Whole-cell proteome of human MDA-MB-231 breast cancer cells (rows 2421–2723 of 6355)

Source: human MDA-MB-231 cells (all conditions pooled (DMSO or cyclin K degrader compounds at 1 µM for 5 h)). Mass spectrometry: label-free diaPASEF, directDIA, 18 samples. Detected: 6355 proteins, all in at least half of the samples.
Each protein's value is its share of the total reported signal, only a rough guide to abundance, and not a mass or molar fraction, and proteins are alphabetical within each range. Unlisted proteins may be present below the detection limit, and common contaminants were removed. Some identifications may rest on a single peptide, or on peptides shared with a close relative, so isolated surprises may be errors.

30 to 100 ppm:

| gene | name |
| --- | --- |
| AAR2 | Protein AAR2 homolog |
| AASS | Alpha-aminoadipic semialdehyde synthase, mitochondrial |
| ACAP2 | Arf-GAP with coiled-coil, ANK repeat and PH domain-containing protein 2 |
| ACTR10 | Actin-related protein 10 |
| ACTR5 | Actin-related protein 5 |
| ADAM9 | Disintegrin and metalloproteinase domain-containing protein 9 |
| AFG2A | ATPase family gene 2 protein homolog A |
| AKAP8L | A-kinase anchor protein 8-like |
| ALDH18A1 | Delta-1-pyrroline-5-carboxylate synthase |
| ALDH1B1 | Aldehyde dehydrogenase X, mitochondrial |
| ANKRD17 | Ankyrin repeat domain-containing protein 17 |
| AP1S1 | AP-1 complex subunit sigma-1A |
| AP3B2 | AP-3 complex subunit beta-2 |
| ARFGAP2 | ADP-ribosylation factor GTPase-activating protein 2 |
| ARFGAP3 | ADP-ribosylation factor GTPase-activating protein 3 |
| ARL2 | ADP-ribosylation factor-like protein 2 |
| ARRB1 | Beta-arrestin-1 |
| ASAH1 | Acid ceramidase |
| ASCC3 | Activating signal cointegrator 1 complex subunit 3 |
| ASF1B | Histone chaperone ASF1B |
| ATAD2 | ATPase family AAA domain-containing protein 2 |
| ATP2B4 | Plasma membrane calcium-transporting ATPase 4 |
| ATP6V1E1 | V-type proton ATPase subunit E 1 |
| BAG5 | BAG family molecular chaperone regulator 5 |
| BET1L | BET1-like protein |
| BUD31 | Protein BUD31 homolog |
| CASP8 | Caspase-8 |
| CBL | E3 ubiquitin-protein ligase CBL |
| CC2D1A | Coiled-coil and C2 domain-containing protein 1A |
| CCDC47 | PAT complex subunit CCDC47 |
| CCNA2 | Cyclin-A2 |
| CCNB1 | G2/mitotic-specific cyclin-B1 |
| CDC20 | Cell division cycle protein 20 homolog |
| CDKN2AIP | CDKN2A-interacting protein |
| CERS2 | Ceramide synthase 2 |
| CHMP2A | Charged multivesicular body protein 2a |
| CLASP2 | CLIP-associating protein 2 |
| CLPB | Mitochondrial disaggregase |
| CMC1 | COX assembly mitochondrial protein homolog |
| COASY | Bifunctional coenzyme A synthase |
| COX6C | Cytochrome c oxidase subunit 6C |
| CPT1A | Carnitine O-palmitoyltransferase 1, liver isoform |
| CREBBP | CREB-binding protein |
| CRNKL1 | Crooked neck-like protein 1 |
| CTNNA2 | Catenin alpha-2 |
| CTNNB1 | Catenin beta-1 |
| CTSL | Procathepsin L |
| CUSTOS | Protein CUSTOS |
| DCAF8 | DDB1- and CUL4-associated factor 8 |
| DCPS | m7GpppX diphosphatase |
| DDX47 | Probable ATP-dependent RNA helicase DDX47 |
| DERA | Deoxyribose-phosphate aldolase |
| DHRS4 | Dehydrogenase/reductase SDR family member 4 |
| DIP2B | Disco-interacting protein 2 homolog B |
| DLG3 | Disks large homolog 3 |
| DLGAP5 | Disks large-associated protein 5 |
| DNAAF5 | Dynein axonemal assembly factor 5 |
| DNAH17 | Dynein axonemal heavy chain 17 |
| DNPEP | Aspartyl aminopeptidase |
| DOCK9 | Dedicator of cytokinesis protein 9 |
| DPF2 | Zinc finger protein ubi-d4 |
| DPH7 | Diphthine methyltransferase |
| DPYD | Dihydropyrimidine dehydrogenase [NADP(+)] |
| DYNLT3 | Dynein light chain Tctex-type 3 |
| ECHDC1 | Ethylmalonyl-CoA decarboxylase |
| EIF4E2 | Eukaryotic translation initiation factor 4E type 2 |
| EMC4 | ER membrane protein complex subunit 4 |
| ERC1 | ELKS/Rab6-interacting/CAST family member 1 |
| ESF1 | ESF1 homolog |
| EVI5 | Ecotropic viral integration site 5 protein homolog |
| EXOSC5 | Exosome complex component RRP46 |
| EZH2 | Histone-lysine N-methyltransferase EZH2 |
| FAF1 | FAS-associated factor 1 |
| FKBP8 | Peptidyl-prolyl cis-trans isomerase FKBP8 |
| FOSL2 | Fos-related antigen 2 |
| FTH1 | Ferritin heavy chain |
| FTL | Ferritin light chain |
| FTSJ1 | tRNA (cytidine(32)/guanosine(34)-2'-O)-methyltransferase |
| GAA | Lysosomal alpha-glucosidase |
| GATAD2A | Transcriptional repressor p66-alpha |
| GBF1 | Golgi-specific brefeldin A-resistance guanine nucleotide exchange factor 1 |
| GFPT2 | Glutamine--fructose-6-phosphate aminotransferase [isomerizing] 2 |
| GIGYF2 | GRB10-interacting GYF protein 2 |
| GLYR1 | Cytokine-like nuclear factor N-PAC |
| GNB4 | Guanine nucleotide-binding protein subunit beta-4 |
| GOLIM4 | Golgi integral membrane protein 4 |
| GPAT3 | Glycerol-3-phosphate acyltransferase 3 |
| GSK3B | Glycogen synthase kinase-3 beta |
| GSTT2B | Glutathione S-transferase theta-2B |
| GTF3C5 | General transcription factor 3C polypeptide 5 |
| GTF3C6 | General transcription factor 3C polypeptide 6 |
| GYS1 | Glycogen [starch] synthase, muscle |
| H1-0 | Histone H1.0 |
| H2AC21 | Histone H2A type 2-B |
| HAUS1 | HAUS augmin-like complex subunit 1 |
| HDAC1 | Histone deacetylase 1 |
| HERC5 | E3 ISG15--protein ligase HERC5 |
| HIF1AN | Hypoxia-inducible factor 1-alpha inhibitor |
| HIKESHI | Protein Hikeshi |
| HOOK3 | Protein Hook homolog 3 |
| HS2ST1 | Heparan sulfate 2-O-sulfotransferase 1 |
| IARS2 | Isoleucine--tRNA ligase, mitochondrial |
| IGFBP4 | Insulin-like growth factor-binding protein 4 |
| IKBKB | Inhibitor of nuclear factor kappa-B kinase subunit beta |
| ILKAP | Integrin-linked kinase-associated serine/threonine phosphatase 2C |
| INPP1 | Inositol polyphosphate 1-phosphatase |
| IQGAP3 | Ras GTPase-activating-like protein IQGAP3 |
| IRAK1 | Interleukin-1 receptor-associated kinase 1 |
| JUN | Transcription factor Jun |
| KIF20A | Kinesin-like protein KIF20A |
| KNTC1 | Kinetochore-associated protein 1 |
| KRR1 | KRR1 small subunit processome component homolog |
| LANCL2 | LanC-like protein 2 |
| LARP7 | La-related protein 7 |
| LEO1 | RNA polymerase-associated protein LEO1 |
| LIG1 | DNA ligase 1 |
| LOXL2 | Lysyl oxidase homolog 2 |
| LPXN | Leupaxin |
| LSM14B | Protein LSM14 homolog B |
| LUZP1 | Leucine zipper protein 1 |
| LXN | Latexin |
| LZTFL1 | Leucine zipper transcription factor-like protein 1 |
| MAPK14 | Mitogen-activated protein kinase 14 |
| MAPK1IP1L | MAPK-interacting and spindle-stabilizing protein-like |
| MAPK3 | Mitogen-activated protein kinase 3 |
| MARCKSL1 | MARCKS-related protein |
| MDP1 | Magnesium-dependent phosphatase 1 |
| MED15 | Mediator of RNA polymerase II transcription subunit 15 |
| MEMO1 | Protein MEMO1 |
| MEPCE | 7SK snRNA methylphosphate capping enzyme |
| MINPP1 | Multiple inositol polyphosphate phosphatase 1 |
| MKI67 | Proliferation marker protein Ki-67 |
| MOB4 | MOB-like protein phocein |
| MOCS2 | Molybdopterin synthase catalytic subunit |
| MPI | Mannose-6-phosphate isomerase |
| MRPL45 | Large ribosomal subunit protein mL45 |
| MRPL53 | Large ribosomal subunit protein mL53 |
| MRPL58 | Large ribosomal subunit protein mL62 |
| MRPS22 | Small ribosomal subunit protein mS22 |
| MRPS25 | Small ribosomal subunit protein mS25 |
| MSRA | Mitochondrial peptide methionine sulfoxide reductase |
| MTX1 | Metaxin-1 |
| MVB12A | Multivesicular body subunit 12A |
| MYH10 | Myosin-10 |
| MYO1B | Unconventional myosin-Ib |
| MYO5A | Unconventional myosin-Va |
| MYO6 | Unconventional myosin-VI |
| NAA25 | N-alpha-acetyltransferase 25, NatB auxiliary subunit |
| NBN | Nibrin |
| NCBP2 | Nuclear cap-binding protein subunit 2 |
| NCKAP1 | Nck-associated protein 1 |
| NDUFA10 | NADH dehydrogenase [ubiquinone] 1 alpha subcomplex subunit 10, mitochondrial |
| NDUFS3 | NADH dehydrogenase [ubiquinone] iron-sulfur protein 3, mitochondrial |
| NDUFV1 | NADH dehydrogenase [ubiquinone] flavoprotein 1, mitochondrial |
| NDUFV3 | NADH dehydrogenase [ubiquinone] flavoprotein 3, mitochondrial |
| NECAP2 | Adaptin ear-binding coat-associated protein 2 |
| NECTIN2 | Nectin-2 |
| NEDD4 | E3 ubiquitin-protein ligase NEDD4 |
| NFIC | Nuclear factor 1 C-type |
| NIF3L1 | NIF3-like protein 1 |
| NLE1 | Notchless protein homolog 1 |
| NMD3 | 60S ribosomal export protein NMD3 |
| NME7 | Nucleoside diphosphate kinase homolog 7 |
| NOL6 | Nucleolar protein 6 |
| NOP56 | Nucleolar protein 56 |
| NR2C2AP | Nuclear receptor 2C2-associated protein |
| NT5DC1 | 5'-nucleotidase domain-containing protein 1 |
| NT5DC3 | 5'-nucleotidase domain-containing protein 3 |
| NUDT3 | Diphosphoinositol polyphosphate phosphohydrolase 1 |
| NUP188 | Nucleoporin NUP188 |
| NUP54 | Nucleoporin p54 |
| OGT | UDP-N-acetylglucosamine--peptide N-acetylglucosaminyltransferase 110 kDa subunit |
| OPTN | Optineurin |
| OVCA2 | Esterase OVCA2 |
| P4HTM | Transmembrane prolyl 4-hydroxylase |
| PC | Pyruvate carboxylase, mitochondrial |
| PCBD1 | Pterin-4-alpha-carbinolamine dehydratase |
| PDLIM4 | PDZ and LIM domain protein 4 |
| PDXDC1 | Pyridoxal-dependent decarboxylase domain-containing protein 1 |
| PELO | Protein pelota homolog |
| PEX14 | Peroxisomal membrane protein PEX14 |
| PFKFB2 | 6-phosphofructo-2-kinase/fructose-2,6-bisphosphatase 2 |
| PGAM5 | Serine/threonine-protein phosphatase PGAM5, mitochondrial |
| PHLDA1 | Pleckstrin homology-like domain family A member 1 |
| PHLDA2 | Pleckstrin homology-like domain family A member 2 |
| PHLDB1 | Pleckstrin homology-like domain family B member 1 |
| PITRM1 | Presequence protease, mitochondrial |
| PLAUR | Urokinase plasminogen activator surface receptor |
| PLCG1 | 1-phosphatidylinositol 4,5-bisphosphate phosphodiesterase gamma-1 |
| PLCH1 | 1-phosphatidylinositol 4,5-bisphosphate phosphodiesterase eta-1 |
| PMF1 | Polyamine-modulated factor 1 |
| PNMA3 | Paraneoplastic antigen Ma3 |
| PNPO | Pyridoxine-5'-phosphate oxidase |
| POLD3 | DNA polymerase delta subunit 3 |
| POLR2A | DNA-directed RNA polymerase II subunit RPB1 |
| POLR2E | DNA-directed RNA polymerases I, II, and III subunit RPABC1 |
| PPIF | Peptidyl-prolyl cis-trans isomerase F, mitochondrial |
| PPP1R13L | RelA-associated inhibitor |
| PPP1R9B | Neurabin-2 |
| PPP2R5E | Serine/threonine-protein phosphatase 2A 56 kDa regulatory subunit epsilon isoform |
| PRKACA | cAMP-dependent protein kinase catalytic subunit alpha |
| PRKCI | Protein kinase C iota type |
| PRPSAP2 | Phosphoribosyl pyrophosphate synthase-associated protein 2 |
| PSMB9 | Proteasome subunit beta type-9 |
| PTPN14 | Tyrosine-protein phosphatase non-receptor type 14 |
| PTRH2 | Peptidyl-tRNA hydrolase 2, mitochondrial |
| PTTG1/PTTG2 | Securin |
| PUM1 | Pumilio homolog 1 |
| PUM3 | Pumilio homolog 3 |
| PWP2 | Periodic tryptophan protein 2 homolog |
| Q13748 |  |
| Q9Y2S0 |  |
| QNG1 | Queuosine 5'-phosphate N-glycosylase/hydrolase |
| QRICH1 | Transcriptional regulator QRICH1 |
| QSOX2 | Sulfhydryl oxidase 2 |
| RAB22A | Ras-related protein Rab-22A |
| RAB32 | Ras-related protein Rab-32 |
| RAB35 | Ras-related protein Rab-35 |
| RABGAP1 | Rab GTPase-activating protein 1 |
| RABGEF1 | Rab5 GDP/GTP exchange factor |
| RABIF | Guanine nucleotide exchange factor MSS4 |
| RALB | Ras-related protein Ral-B |
| RANBP9 | Ran-binding protein 9 |
| RBBP5 | Retinoblastoma-binding protein 5 |
| RBM5 | RNA-binding protein 5 |
| RFK | Riboflavin kinase |
| RNASEH2A | Ribonuclease H2 subunit A |
| RNF113A | E3 ubiquitin-protein ligase RNF113A |
| RNF213 | E3 ubiquitin-protein ligase RNF213 |
| RPP30 | Ribonuclease P protein subunit p30 |
| RRP1B | Ribosomal RNA processing protein 1 homolog B |
| RSF1 | Remodeling and spacing factor 1 |
| RSRC2 | Arginine/serine-rich coiled-coil protein 2 |
| RWDD4 | RWD domain-containing protein 4 |
| SAAL1 | Protein SAAL1 |
| SCAF1 | Splicing factor, arginine/serine-rich 19 |
| SCRIB | Protein scribble homolog |
| SCYL1 | N-terminal kinase-like protein |
| SENP3 | Sentrin-specific protease 3 |
| SERINC1 | Serine incorporator 1 |
| SFXN3 | Sideroflexin-3 |
| SH3GLB2 | Endophilin-B2 |
| SHMT1 | Serine hydroxymethyltransferase, cytosolic |
| SKIC8 | Superkiller complex protein 8 |
| SLC30A7 | Zinc transporter 7 |
| SLC43A3 | Equilibrative nucleobase transporter 1 |
| SLC7A1 | High affinity cationic amino acid transporter 1 |
| SMG9 | Nonsense-mediated mRNA decay factor SMG9 |
| SNAP23 | Synaptosomal-associated protein 23 |
| SP1 | Transcription factor Sp1 |
| SPCS2 | Signal peptidase complex subunit 2 |
| SPRY4 | Protein sprouty homolog 4 |
| SRA1 | Steroid receptor RNA activator 1 |
| SRBD1 | S1 RNA-binding domain-containing protein 1 |
| SRPRA | Signal recognition particle receptor subunit alpha |
| SSU72 | RNA polymerase II subunit A C-terminal domain phosphatase SSU72 |
| STAG2 | Cohesin subunit SA-2 |
| STK38 | Serine/threonine-protein kinase 38 |
| STRN3 | Striatin-3 |
| STT3A | Dolichyl-diphosphooligosaccharide--protein glycosyltransferase subunit STT3A |
| STXBP3 | Syntaxin-binding protein 3 |
| SYNJ2 | Synaptojanin-2 |
| TAF10 | Transcription initiation factor TFIID subunit 10 |
| TAOK1 | Serine/threonine-protein kinase TAO1 |
| TASOR | Protein TASOR |
| TBL3 | Transducin beta-like protein 3 |
| THUMPD3 | tRNA (guanine(6)-N(2))-methyltransferase THUMP3 |
| TIMM50 | Mitochondrial import inner membrane translocase subunit TIM50 |
| TMEM123 | Porimin |
| TMEM179B | Transmembrane protein 179B |
| TMF1 | TATA element modulatory factor |
| TNPO2 | Transportin-2 |
| TRAPPC11 | Trafficking protein particle complex subunit 11 |
| TRAPPC4 | Trafficking protein particle complex subunit 4 |
| TRIM32 | E3 ubiquitin-protein ligase TRIM32 |
| TRIM56 | E3 ubiquitin-protein ligase TRIM56 |
| TRIP13 | Pachytene checkpoint protein 2 homolog |
| TRMT6 | tRNA (adenine(58)-N(1))-methyltransferase non-catalytic subunit TRM6 |
| TRMT61A | tRNA (adenine(58)-N(1))-methyltransferase catalytic subunit TRMT61A |
| TSR1 | Pre-rRNA-processing protein TSR1 homolog |
| TXN2 | Thioredoxin, mitochondrial |
| UBFD1 | Ubiquitin domain-containing protein UBFD1 |
| UBLCP1 | Ubiquitin-like domain-containing CTD phosphatase 1 |
| UBR7 | Putative E3 ubiquitin-protein ligase UBR7 |
| UFC1 | Ubiquitin-fold modifier-conjugating enzyme 1 |
| UFSP2 | Ufm1-specific protease 2 |
| UPP1 | Uridine phosphorylase 1 |
| UQCRH | Cytochrome b-c1 complex subunit 6, mitochondrial |
| URB2 | Unhealthy ribosome biogenesis protein 2 homolog |
| UTP18 | U3 small nucleolar RNA-associated protein 18 homolog |
| UTP3 | Something about silencing protein 10 |
| VPS37B | Vacuolar protein sorting-associated protein 37B |
| VPS4A | Vacuolar protein sorting-associated protein 4A |
| WBP4 | WW domain-binding protein 4 |
| WDR11 | WD repeat-containing protein 11 |
| WDR26 | WD repeat-containing protein 26 |
| WDR82 | WD repeat-containing protein 82 |
| WTAP | Pre-mRNA-splicing regulator WTAP |
| XAB2 | Pre-mRNA-splicing factor SYF1 |
| XPO4 | Exportin-4 |
| YTHDF1 | YTH domain-containing family protein 1 |
| ZCCHC8 | Zinc finger CCHC domain-containing protein 8 |
| ZMYM3 | Zinc finger MYM-type protein 3 |